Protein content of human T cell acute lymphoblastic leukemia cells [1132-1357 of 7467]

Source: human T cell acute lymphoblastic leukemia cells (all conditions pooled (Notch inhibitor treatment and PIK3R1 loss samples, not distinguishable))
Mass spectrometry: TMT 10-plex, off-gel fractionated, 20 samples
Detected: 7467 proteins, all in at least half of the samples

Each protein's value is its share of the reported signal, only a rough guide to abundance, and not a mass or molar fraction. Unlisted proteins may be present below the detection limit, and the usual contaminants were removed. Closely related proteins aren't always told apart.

gene_name	name	abundance (ppm)
KDM3B	Lysine-specific demethylase 3B	170
ARFGAP3	ADP-ribosylation factor GTPase-activating protein 3	170
OTUB1	Ubiquitin thioesterase	170
MED1	Mediator of RNA polymerase II transcription subunit 1	170
FAM120A	Constitutive coactivator of PPAR-gamma-like protein 1	170
KMT2A	Histone-lysine N-methyltransferase 2A	170
PPP5C	Serine/threonine-protein phosphatase	170
PPP2R5D	Serine/threonine-protein phosphatase 2A 56 kDa regulatory subunit delta isoform	170
LZTFL1	Leucine zipper transcription factor-like protein 1	170
STT3A	Dolichyl-diphosphooligosaccharide--protein glycosyltransferase subunit STT3A	170
AMPD2	AMP deaminase 2	170
SPEN	Msx2-interacting protein	170
UQCRC1	Cytochrome b-c1 complex subunit 1, mitochondrial	170
PHF5A	PHD finger-like domain-containing protein 5A	170
PES1	Pescadillo homolog	170
PMPCB	Mitochondrial-processing peptidase subunit beta	170
ZMPSTE24	CAAX prenyl protease 1 homolog	170
SUCLA2	Succinate--CoA ligase	160
GTF2F1	General transcription factor IIF subunit 1	160
NT5C2	Cytosolic purine 5'-nucleotidase	160
RPL36AL	Ribosomal protein eL42-like	160
WRNIP1	ATPase WRNIP1	160
OGA	Protein O-GlcNAcase	160
BROX	BRO1 domain-containing protein BROX	160
UTP14A	U3 small nucleolar RNA-associated protein 14 homolog A	160
CCDC124	Coiled-coil domain-containing protein 124	160
RNF213	E3 ubiquitin-protein ligase RNF213	160
MRPS9	Small ribosomal subunit protein uS9m	160
RNASEH2B	Ribonuclease H2 subunit B	160
FANCI	Fanconi anemia group I protein	160
TTLL12	Tubulin--tyrosine ligase-like protein 12	160
TIPRL	TIP41-like protein	160
HLTF	Helicase-like transcription factor	160
PKN1	Serine/threonine-protein kinase N1	160
SORD	Sorbitol dehydrogenase	160
GMDS	GDP-mannose 4,6 dehydratase	160
EIF4EBP1	Eukaryotic translation initiation factor 4E-binding protein 1	160
ZMAT2	Zinc finger matrin-type protein 2	160
WDHD1	WD repeat and HMG-box DNA-binding protein 1	160
PRMT1	Protein arginine N-methyltransferase 1	160
DTYMK	Thymidylate kinase	160
DYNC1I2	Cytoplasmic dynein 1 intermediate chain 2	160
USP39	Ubiquitin carboxyl-terminal hydrolase 39	160
CSK	Tyrosine-protein kinase CSK	160
CD2AP	CD2-associated protein	160
AIMP1	Aminoacyl tRNA synthase complex-interacting multifunctional protein 1	160
ZC3H13	Zinc finger CCCH domain-containing protein 13	160
DBNL	Drebrin-like protein	160
TMOD3	Tropomodulin-3	160
NELFB	Negative elongation factor B	160
NXF1	Nuclear RNA export factor 1	160
ABHD10	Palmitoyl-protein thioesterase ABHD10, mitochondrial	160
GIMAP1-GIMAP5	GIMAP1-GIMAP5 readthrough	160
HBS1L	HBS1-like protein	160
CWC27	Spliceosome-associated protein CWC27 homolog	160
PGAM5	Serine/threonine-protein phosphatase PGAM5, mitochondrial	150
XRCC1	DNA repair protein XRCC1	150
SRI	Sorcin	150
PLPBP	Pyridoxal phosphate homeostasis protein	150
HNRNPH2	Heterogeneous nuclear ribonucleoprotein H2	150
CNP	2',3'-cyclic-nucleotide 3'-phosphodiesterase	150
ANXA7	Annexin A7	150
CHD1	Chromodomain-helicase-DNA-binding protein 1	150
PDE12	2',5'-phosphodiesterase 12	150
SRPRA	Signal recognition particle receptor subunit alpha	150
DOCK8	Dedicator of cytokinesis protein 8	150
MED12	Mediator of RNA polymerase II transcription subunit 12	150
PSMB2	Proteasome subunit beta type-2	150
ACTR2	Actin-related protein 2	150
PPT1	Palmitoyl-protein hydrolase 1	150
STAM	Signal transducing adapter molecule 1	150
ZFR	Zinc finger RNA-binding protein	150
GET3	ATPase GET3	150
PPAT	Amidophosphoribosyltransferase	150
YKT6	Synaptobrevin homolog YKT6	150
INCENP	Inner centromere protein	150
KRR1	KRR1 small subunit processome component homolog	150
CORO7	Coronin-7	150
NAA10	N-alpha-acetyltransferase 10	150
UBE2L3	Ubiquitin-conjugating enzyme E2 L3	150
TRMT10C	tRNA methyltransferase 10 homolog C	150
PRKAR1A	cAMP-dependent protein kinase type I-alpha regulatory subunit	150
ENO2	Gamma-enolase	150
PSMD4	26S proteasome non-ATPase regulatory subunit 4	150
EIF2S1	Eukaryotic translation initiation factor 2 subunit 1	150
CPSF1	Cleavage and polyadenylation specificity factor subunit 1	150
AHSA1	Activator of 90 kDa heat shock protein ATPase homolog 1	150
KIFC1	Kinesin-like protein KIFC1	150
GIMAP7	GTPase IMAP family member 7	150
THOC5	THO complex subunit 5	150
STAT1	Signal transducer and activator of transcription 1-alpha/beta	150
TBC1D15	TBC1 domain family member 15	150
PAF1	RNA polymerase II-associated factor 1 homolog	150
SUGP2	SURP and G-patch domain-containing protein 2	150
VPS25	Vacuolar protein-sorting-associated protein 25	150
ACBD7	Acyl-CoA-binding domain-containing protein 7	150
CNPY2	Protein canopy homolog 2	150
ATP6V1E1	V-type proton ATPase subunit E 1	150
PTER	N-acetyltaurine hydrolase	150
PPP1R10	Serine/threonine-protein phosphatase 1 regulatory subunit 10	150
SRM	Spermidine synthase	150
ARPC4	Actin-related protein 2/3 complex subunit 4	150
NUP88	Nuclear pore complex protein Nup88	150
H3-3A	Histone H3.3	150
EIF3K	Eukaryotic translation initiation factor 3 subunit K	150
DLST	Dihydrolipoyllysine-residue succinyltransferase component of 2-oxoglutarate dehydrogenase complex, mitochondrial	150
NUP107	Nuclear pore complex protein Nup107	150
PPP1R8	Nuclear inhibitor of protein phosphatase 1	150
IGBP1	Immunoglobulin-binding protein 1	150
UTP20	Small subunit processome component 20 homolog	150
SCAF11	Protein SCAF11	150
DCAF1	DDB1- and CUL4-associated factor 1	150
RUNX1	Runt-related transcription factor 1	150
FKBP1A	Peptidyl-prolyl cis-trans isomerase FKBP1A	150
PMVK	Phosphomevalonate kinase	150
DDX19A	ATP-dependent RNA helicase DDX19A	150
MARCKSL1	MARCKS-related protein	150
RNASEH2A	Ribonuclease H2 subunit A	150
KDM1A	Lysine-specific histone demethylase 1A	150
ALDH5A1	Succinate-semialdehyde dehydrogenase, mitochondrial	150
MYO9B	Unconventional myosin-IXb	150
RAB3GAP2	Rab3 GTPase-activating protein non-catalytic subunit	150
HMGN4	High mobility group nucleosome-binding domain-containing protein 4	150
TMED9	Transmembrane emp24 domain-containing protein 9	150
NTPCR	Cancer-related nucleoside-triphosphatase	150
HIP1R	Huntingtin-interacting protein 1-related protein	140
RTF1	RNA polymerase-associated protein RTF1 homolog	140
NDUFA8	NADH dehydrogenase [ubiquinone] 1 alpha subcomplex subunit 8	140
GALNT6	Polypeptide N-acetylgalactosaminyltransferase 6	140
PUM1	Pumilio homolog 1	140
GIT1	ARF GTPase-activating protein GIT1	140
NCK1	SH2/SH3 adapter protein NCK1	140
ARMT1	Damage-control phosphatase ARMT1	140
MZB1	Marginal zone B- and B1-cell-specific protein	140
DDT	D-dopachrome decarboxylase	140
TAF6	Transcription initiation factor TFIID subunit 6	140
UFD1	Ubiquitin recognition factor in ER-associated degradation protein 1	140
HIBCH	3-hydroxyisobutyryl-CoA hydrolase, mitochondrial	140
CAPN1	Calpain-1 catalytic subunit	140
NSD2	Histone-lysine N-methyltransferase NSD2	140
RCC1	Regulator of chromosome condensation	140
SH3GLB2	Endophilin-B2	140
RPL19	60S ribosomal protein L19	140
ITGB1	Fibronectin receptor subunit beta	140
PGRMC1	Membrane-associated progesterone receptor component 1	140
NOC3L	Nucleolar complex protein 3 homolog	140
PTPA	Serine/threonine-protein phosphatase 2A activator	140
SREK1	Splicing regulatory glutamine/lysine-rich protein 1	140
STAU1	Double-stranded RNA-binding protein Staufen homolog 1	140
ACTR3	Actin-related protein 3	140
LRRC47	Leucine-rich repeat-containing protein 47	140
YY1	Transcriptional repressor protein YY1	140
PDCD10	Programmed cell death protein 10	140
PPME1	Protein phosphatase methylesterase 1	140
RNMT	mRNA cap guanine-N(7) methyltransferase	140
A0A096LPI6	Utp12 domain-containing protein	140
ARF6	ADP-ribosylation factor 6	140
UBXN1	UBX domain-containing protein 1	140
DNAJC11	DnaJ homolog subfamily C member 11	140
PMPCA	Mitochondrial-processing peptidase subunit alpha	140
RPS21	Small ribosomal subunit protein eS21	140
PGK2	Phosphoglycerate kinase 2	140
DNAJA2	DnaJ homolog subfamily A member 2	140
PPP6C	Serine/threonine-protein phosphatase 6 catalytic subunit	140
MOV10	Helicase MOV-10	140
FRYL	Protein furry homolog-like	140
HSPA14	Heat shock 70 kDa protein 14	140
LIMCH1	LIM and calponin homology domains-containing protein 1	140
CENPV	Centromere protein V	140
SRSF6	Serine/arginine-rich splicing factor 6	140
ADSL	Adenylosuccinate lyase	140
KIAA1143	Uncharacterized protein KIAA1143	140
IST1	IST1 homolog	140
ABCF2	ATP-binding cassette sub-family F member 2	140
TCEB3	Elongin-A	140
GOLGA2	Golgin subfamily A member 2	140
NUDCD1	NudC domain-containing protein 1	140
UBXN7	UBX domain-containing protein 7	140
CSTF2T	Cleavage stimulation factor subunit 2 tau variant	140
VPS26A	Vacuolar protein sorting-associated protein 26A	140
WAPL	Wings apart-like protein homolog	140
VCL	Vinculin	140
XAB2	Pre-mRNA-splicing factor SYF1	140
PPWD1	Peptidylprolyl isomerase domain and WD repeat-containing protein 1	140
CARS1	Cysteine--tRNA ligase, cytoplasmic	140
G3BP1	Ras GTPase-activating protein-binding protein 1	140
TAOK3	Serine/threonine-protein kinase TAO3	140
GTF2F2	General transcription factor IIF subunit 2	140
MAP4K4	Mitogen-activated protein kinase kinase kinase kinase 4	140
NUP155	Nuclear pore complex protein Nup155	140
AFF1	AF4/FMR2 family member 1	140
H1-0	Histone H1.0	140
RPA3	Replication protein A 14 kDa subunit	140
CAB39	Calcium-binding protein 39	140
TXNDC17	Thioredoxin domain-containing protein 17	140
MRPS35	Small ribosomal subunit protein mS35	130
MAP1S	Microtubule-associated protein 1S	130
CLNS1A	Methylosome subunit pICln	130
PRPS2	Ribose-phosphate pyrophosphokinase 2	130
PECAM1	Platelet endothelial cell adhesion molecule	130
DHFR	Dihydrofolate reductase	130
UQCRFS1	Cytochrome b-c1 complex subunit Rieske, mitochondrial	130
CHMP1B	Charged multivesicular body protein 1b	130
CASP6	Caspase-6	130
GORASP2	Golgi reassembly-stacking protein 2	130
ARID2	AT-rich interactive domain-containing protein 2	130
PSMB1	Proteasome subunit beta type-1	130
NHP2	H/ACA ribonucleoprotein complex subunit 2	130
PDCD6	Programmed cell death protein 6	130
HNRNPA3	Heterogeneous nuclear ribonucleoprotein A3	130
ABCD3	ATP-binding cassette sub-family D member 3	130
AP1B1	AP-1 complex subunit beta-1	130
AP3B1	AP-3 complex subunit beta-1	130
DNMT3A	DNA (cytosine-5)-methyltransferase 3A	130
DNTTIP2	Deoxynucleotidyltransferase terminal-interacting protein 2	130
PSMB5	Proteasome subunit beta type-5	130
DNAJC2	DnaJ homolog subfamily C member 2	130
BCAS2	Pre-mRNA-splicing factor SPF27	130
FLII	Protein flightless-1 homolog	130
AGK	Acylglycerol kinase, mitochondrial	130
CGGBP1	CGG triplet repeat-binding protein 1	130
EFL1	Elongation factor-like GTPase 1	130
SMU1	WD40 repeat-containing protein SMU1	130
GTF2E2	Transcription initiation factor IIE subunit beta	130
DYRK1A	Dual-specificity kinase	130
CS	Citrate synthase, mitochondrial	130